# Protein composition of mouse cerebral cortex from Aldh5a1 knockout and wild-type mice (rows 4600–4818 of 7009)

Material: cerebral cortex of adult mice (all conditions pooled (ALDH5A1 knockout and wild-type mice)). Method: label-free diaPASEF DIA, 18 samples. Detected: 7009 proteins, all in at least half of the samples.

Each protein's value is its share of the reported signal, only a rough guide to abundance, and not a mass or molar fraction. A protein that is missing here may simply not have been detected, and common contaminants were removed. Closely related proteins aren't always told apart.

Daam1 [Q8BPM0]: 24 ppm; Plekhb2 [Q9QZC7]: 24 ppm; Supv3l1 [Q80YD1]: 24 ppm; Crocc [Q8CJ40]: 24 ppm; Pard6b [Q9JK83]: 24 ppm; Fam234a [Q8C0Z1]: 24 ppm; Rps6kc1 [Q8BLK9]: 24 ppm; Heca [Q3V1N5]: 24 ppm; Tpgs1 [Q99MS8]: 24 ppm; C1qb [P14106]: 24 ppm; Dgke [Q9R1C6]: 24 ppm; Snrnp27 [Q8K194]: 24 ppm; Rassf2 [Q8BMS9]: 24 ppm; Tpd52l1 [B2RUC1]: 24 ppm; Fmnl2 [A2APV2]: 24 ppm; Ppip5k1 [A2ARP1]: 24 ppm; Agtpbp1 [Q641K1]: 24 ppm; Nub1 [P54729]: 24 ppm; Tagln [P37804]: 24 ppm; Phkg2 [Q9DB30]: 24 ppm; Avl9 [Q80U56]: 24 ppm.
Kctd3 [Q8BFX3]: 24 ppm; Tbk1 [Q9WUN2]: 24 ppm; Msi1 [Q61474]: 24 ppm; Sqor [Q9R112]: 24 ppm; Tbc1d7 [Q9D0K0]: 24 ppm; Mast4 [Q811L6]: 24 ppm; Sun1 [Q9D666]: 24 ppm; Ccdc177 [Q3UHB8]: 24 ppm; Rrm1 [P07742]: 24 ppm; Ubr3 [Q5U430]: 24 ppm; Cbl [P22682]: 24 ppm; Fn1 [A0A087WR50]: 24 ppm; Pds5b [Q4VA53]: 24 ppm; Tspan5 [P62080]: 24 ppm; Kctd21 [Q3URF8]: 24 ppm; Ptprn [Q60673]: 24 ppm; Vip [P32648]: 24 ppm; Map7 [O88735]: 24 ppm; Brix1 [Q9DCA5]: 24 ppm; Surf1 [P09925]: 24 ppm; Usp32 [F8VPZ3]: 24 ppm.
Stx17 [Q9D0I4]: 24 ppm; Gapvd1 [Q6PAR5]: 24 ppm; Cdh12 [Q5RJH3]: 24 ppm; Pbxip1 [Q3TVI8]: 24 ppm; Bsdc1 [Q80Y55]: 24 ppm; Specc1 [Q5SXY1]: 24 ppm; Eif4ebp2 [P70445]: 24 ppm; Mkrn2 [Q9ERV1]: 24 ppm; Chn1 [Q91V57]: 24 ppm; Pknox2 [Q8BG99]: 23 ppm; Gldc [Q91W43]: 23 ppm; Mturn [Q8CGA4]: 23 ppm; Casd1 [Q7TN73]: 23 ppm; Ctu1 [Q99J10]: 23 ppm; Tmcc1 [Q69ZZ6]: 23 ppm; UPF0690 protein C1orf52 homolog (Q9CWU4): 23 ppm; Htra1 [Q9R118]: 23 ppm; Xpo5 [Q924C1]: 23 ppm; Tmem177 [Q8BPE4]: 23 ppm; Gba2 [Q69ZF3]: 23 ppm; Itih3 [Q61704]: 23 ppm.
Mrpl30 [Q9D7N6]: 23 ppm; E9PYB0: 23 ppm; Ufl1 [Q8CCJ3]: 23 ppm; Adck1 [Q9D0L4]: 23 ppm; Smpd4 [Q6ZPR5]: 23 ppm; Mrto4 [Q9D0I8]: 23 ppm; Dnajb12 [Q9QYI4]: 23 ppm; Lmbrd2 [Q8C561]: 23 ppm; Alkbh6 [Q8K2U2]: 23 ppm; Borcs8 [Q9D6Y4]: 23 ppm; Bmerb1 [Q8R1Y2]: 23 ppm; Zfpl1 [Q9DB43]: 23 ppm; Slc25a42 [Q8R0Y8]: 23 ppm; Stat5a [P42230]: 23 ppm; Clcn7 [O70496]: 23 ppm; 5031439G07Rik [B1APX2]: 23 ppm; Lrrtm2 [Q8BGA3]: 23 ppm; Polr2g [P62488]: 23 ppm; Ccdc91 [Q9D8L5]: 23 ppm; Lrfn2 [Q80TG9]: 23 ppm; Cyb5r1 [Q9DB73]: 23 ppm.
Ank1 [Q02357]: 23 ppm; Gcsh [Q91WK5]: 23 ppm; Kcnj6 [Q0VB45]: 23 ppm; Hsd17b7 [O88736]: 23 ppm; Abca3 [Q8R420]: 23 ppm; Cog1 [Q9Z160]: 23 ppm; Clcn4 [Q61418]: 23 ppm; Dcp1a [Q91YD3]: 23 ppm; Ranbp6 [Q8BIV3]: 23 ppm; Minpp1 [Q9Z2L6]: 23 ppm; Cdc26 [Q99JP4]: 23 ppm; Pla2g7 [Q60963]: 23 ppm; Mob1b/Mob1a [Q8BPB0]: 23 ppm; Atpaf2 [Q91YY4]: 23 ppm; Wdr6 [Q99ME2]: 23 ppm; Amdhd2 [Q8JZV7]: 23 ppm; Cpne3 [Q8BT60]: 23 ppm; Dennd6b [Q9D9V7]: 23 ppm; Csmd1 [Q923L3]: 23 ppm; Tbc1d15 [Q9CXF4]: 23 ppm; Iap [P03975]: 23 ppm.
Dr1 [Q91WV0]: 23 ppm; Degs1 [O09005]: 23 ppm; Abtb3 [Q6GQW0]: 23 ppm; Rasgef1a [A0A0N4SVF2]: 23 ppm; Ydjc [Q14BV6]: 23 ppm; Nemf [Q8CCP0]: 23 ppm; Ripor1 [Q68FE6]: 23 ppm; Cdk18 [Q04899]: 23 ppm; Adarb1 [Q91ZS8]: 23 ppm; Tmem186 [Q9CR76]: 23 ppm; Herc1 [E9PZP8]: 23 ppm; Eogt [Q8BYW9]: 23 ppm; Tomm40l [Q9CZR3]: 23 ppm; Nol3 [Q9D1X0]: 23 ppm; Ddx21 [Q9JIK5]: 23 ppm; Cdc23 [Q8BGZ4]: 23 ppm; Kazn [Q69ZS8]: 23 ppm; Rnf123 [Q5XPI3]: 23 ppm; Ttbk1 [Q6PCN3]: 23 ppm; Spag7 [Q7TNE3]: 23 ppm; Slc29a1 [Q9JIM1]: 23 ppm.
Polr2e [Q80UW8]: 23 ppm; Psme3ip1 [Q91WE2]: 23 ppm; Slc1a1 [P51906]: 23 ppm; Plekhb1 [Q9QYE9]: 23 ppm; Mfap1a/Mfap1b [C0HKD8]: 23 ppm; Poldip3 [Q8BG81]: 23 ppm; Cnnm4 [Q69ZF7]: 23 ppm; Zw10 [O54692]: 23 ppm; Tmem175 [Q9CXY1]: 23 ppm; Eif4e2 [D3Z729]: 23 ppm; Inpp5f [Q8CDA1]: 23 ppm; Kctd5 [Q8VC57]: 23 ppm; Gid4 [Q9CPY6]: 23 ppm; Stxbp3 [Q60770]: 23 ppm; Ptrhd1 [D3Z4S3]: 23 ppm; Plch2 [F7C3A0]: 23 ppm; Aagab [Q8R2R3]: 23 ppm; Igf2r [Q07113]: 23 ppm; Elp4 [Q9ER73]: 23 ppm; Dcun1d3 [Q8K0V2]: 23 ppm; Ubp1 [Q811S7]: 23 ppm.
Tbc1d23 [Q8K0F1]: 23 ppm; Mtif2 [Q91YJ5]: 23 ppm; Rgs14 [P97492]: 23 ppm; Cldn12 [Q9ET43]: 23 ppm; Chst1 [Q9EQC0]: 23 ppm; Dcun1d5 [Q9CXV9]: 23 ppm; Irs2 [P81122]: 22 ppm; Zmynd8 [A2A482]: 22 ppm; Kcnc2 [Q14B80]: 22 ppm; Ankhd1 [E9PUR0]: 22 ppm; Tcf25 [Q8R3L2]: 22 ppm; Pag1 [Q3U1F9]: 22 ppm; F3 [P20352]: 22 ppm; Padi2 [Q08642]: 22 ppm; Anxa1 [P10107]: 22 ppm; Plcb4 [Q91UZ1]: 22 ppm; Cmc2 [Q8K199]: 22 ppm; Top3b [Q9Z321]: 22 ppm; Bcap29 [Q61334]: 22 ppm; Tub [P50586]: 22 ppm; Dtnb [O70585]: 22 ppm.
Ttc8 [Q8VD72]: 22 ppm; Ehmt2 [Q9Z148]: 22 ppm; Armcx2 [Q6A058]: 22 ppm; Slc25a29 [Q8BL03]: 22 ppm; Bltp3a [B2KF50]: 22 ppm; Rps6ka3 [P18654]: 22 ppm; Klhdc3 [Q8VEM9]: 22 ppm; Dnaja4 [Q9JMC3]: 22 ppm; Nup50 [Q9JIH2]: 22 ppm; Rwdd4 [Q9CPR1]: 22 ppm; Adcy1 [O88444]: 22 ppm; Tspan13 [Q9D8C2]: 22 ppm; RO60 [O08848]: 22 ppm; Nrm [Q8VC65]: 22 ppm; Tenm1 [Q9WTS4]: 22 ppm; Pgpep1 [Q9ESW8]: 22 ppm; Cnot3 [Q8K0V4]: 22 ppm; Ncor2 [F8VQL9]: 22 ppm; Gtf2b [P62915]: 22 ppm; Nt5c1a [A3KFX0]: 22 ppm; Sirt3 [Q8R104]: 22 ppm.
Ash2l [Q91X20]: 22 ppm; Cherp [Q8CGZ0]: 22 ppm; Maged1 [Q9QYH6]: 22 ppm; Polr1d [P97304]: 22 ppm; Mef2d [Q63943]: 22 ppm; Sorcs1 [A0A1B0GRB7]: 22 ppm; Azi2 [Q9QYP6]: 22 ppm; Gys1 [Q9Z1E4]: 22 ppm; Chga [P26339]: 22 ppm; Eif2s3y [Q9Z0N2]: 22 ppm; Robo1 [O89026]: 22 ppm; Agl [F8VPN4]: 22 ppm; Smarca1 [Q6PGB8]: 22 ppm; Lrrfip2 [A0A0G2JEP4]: 22 ppm; Ptdss2 [Q9Z1X2]: 22 ppm; Zzef1 [A0A140LJ04]: 22 ppm; Nlk [O54949]: 22 ppm; Robo2 [Q7TPD3]: 22 ppm; Ybx3 [Q9JKB3]: 22 ppm; Myl4 [P09541]: 22 ppm; Yipf4 [Q8C407]: 22 ppm.
Xxylt1 [Q3U4G3]: 22 ppm; Tle5 [P63002]: 22 ppm; Mapda [Q80SY6]: 22 ppm; Ppp6r1 [Q7TSI3]: 22 ppm; Parvb [Q9ES46]: 22 ppm; Vav3 [Q9R0C8]: 22 ppm; Txlna [Q6PAM1]: 22 ppm; Mkln1 [O89050]: 22 ppm; Zc3h4 [Q6ZPZ3]: 22 ppm.